Title: Nuclear-pore anchor (NUA), Arabidopsis thaliana

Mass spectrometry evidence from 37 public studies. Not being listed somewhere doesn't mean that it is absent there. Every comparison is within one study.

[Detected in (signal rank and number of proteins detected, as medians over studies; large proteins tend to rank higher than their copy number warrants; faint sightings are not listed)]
cell suspension culture | rank 1100 of 4800 (1 study)
leaf | rank 1000 of 3100 (4 studies, 890 to 1700)
mature pollen | rank 1600 of 3700 (1 study)
cultured cells | rank 1700 of 3500 (3 studies, 700 to 1800)
seedling | rank 2000 of 5000 (11 studies, middle half 1500 to 2200)
root | rank 2700 of 6600 (5 studies, 2300 to 3400)
seed | rank 2900 of 7800 (1 study)
whole plant | rank 2300 of 4800 (4 studies, 120 to 3100)
leaf epidermis | rank 2100 of 3700 (1 study)
leaf epidermis (Arabidopsis thaliana with Fusarium graminearum) | rank 2300 of 3600 (1 study)
shoot | rank 3500 of 6100 (2 studies, 2900 to 4100)

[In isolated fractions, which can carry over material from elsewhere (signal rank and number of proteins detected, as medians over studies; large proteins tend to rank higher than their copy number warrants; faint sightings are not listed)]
leaf nuclei, nuclear extract | rank 20 of 1600 (1 study)
inflorescence, nuclei-enriched extract | rank 190 of 3200 (1 study)

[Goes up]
leaves of 28-day-old Arabidopsis thaliana plants | pNHP1 line vs wild type | 1.5× (n=3)
leaves of 28-day-old Arabidopsis thaliana plants | pNHP2 line vs wild type | 2× (n=3)
seeds of Arabidopsis thaliana accession Cvi-0 vs seeds of Arabidopsis thaliana accession Col-0 | Cvi-0 vs Col-0, imbibed seeds, polysomal fraction | 2.8× (n=3)
Arabidopsis thaliana plants | carbon starvation vs control with carbon, in atg8 nine-gene mutant | quantified only in atg8 carbon starvation (n=4)

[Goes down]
Arabidopsis thaliana plants | nitrogen starvation vs control with nitrogen, in atg8 nine-gene mutant | 1.5× (n=4)

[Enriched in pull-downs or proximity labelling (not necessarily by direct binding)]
streptavidin pull-downs from 5-day-old Arabidopsis thaliana seedlings | nuclear TurboID-YFP-NLS vs wild type, both with 50 µM biotin for 3 h | quantified only in nuclear TbID 3 h (n=3)
anti-FLAG immunoprecipitates from crosslinked nuclei of Arabidopsis thaliana seedlings | VRN1-FLAG line #37 IP vs IP in wild type without the transgene | 6.6× (n=2)

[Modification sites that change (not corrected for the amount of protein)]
K516 ubiquitination (K-ε-GG) (A4GSN8): 10-day-old Arabidopsis thaliana seedlings | dexamethasone (10 µM, 6 h, VND7 induction) vs mock, in VND7-VP16-GR line | 1.8× lower (n=4)
S1928 phosphorylation (A4GSN8): Arabidopsis thaliana suspension cell cultures | phosphate vs phosphate-starved | 2.1× lower (n=4)
T1921 phosphorylation (A4GSN8): Arabidopsis thaliana suspension cell cultures | phosphate vs phosphate-starved | 2.1× lower (n=4)